**Putative zinc metalloprotease TRE2 (TRE2), Saccharomyces cerevisiae [Q08693]**

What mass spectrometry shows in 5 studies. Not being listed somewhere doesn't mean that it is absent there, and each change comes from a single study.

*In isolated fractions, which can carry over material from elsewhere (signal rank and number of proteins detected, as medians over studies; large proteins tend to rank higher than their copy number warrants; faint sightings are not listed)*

• cultured cells, ER membranes, Rtn1 immunoisolation — #550 of 2300 (1 study)
• cultured cells, ER membranes, Elo3 immunoisolation — #560 of 2100 (1 study)

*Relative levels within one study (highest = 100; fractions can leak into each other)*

• fractions of cultured cells: carbonate-washed membranes 100, ER membranes, Rtn1 immunoisolation 97, crude membranes 54, whole 28

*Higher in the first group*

• tunicamycin (4 h) vs untreated, in wild-type Saccharomyces cerevisiae cells grown in SCD medium: quantified only in WT tunicamycin 4 h (n=4)
• tunicamycin (4 h) vs untreated, in rpn4 deletion cells, in wild-type Saccharomyces cerevisiae cells grown in SCD medium: 10-fold (n=4)
• 2 ug/ml tunicamycin (3 h) vs untreated, in whole-cell homogenate of Saccharomyces cerevisiae (strain SSY122) cells grown in SCD medium: quantified only in tunicamycin (n=3)

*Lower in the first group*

• 2 h glycerol at 37°C vs glucose, wild type, in Saccharomyces cerevisiae BY4741 cells: 1.6-fold (n=4)

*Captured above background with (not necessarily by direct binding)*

• FLAG-tagged Jlp2 pull-down vs HA-tagged Jlp2 control, in anti-FLAG pull-downs from Saccharomyces cerevisiae cells: 5.2-fold (n=4)

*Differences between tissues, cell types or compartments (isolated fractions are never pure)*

• Elo3-isolated ER membranes vs whole cell lysate, in Saccharomyces cerevisiae cells expressing Elo3 bait grown in SCD complete medium: 13-fold higher (n=3)
• Rtn1-isolated ER membranes vs whole cell lysate, in Saccharomyces cerevisiae cells expressing Rtn1 bait grown in SCD complete medium: 13-fold higher (n=3)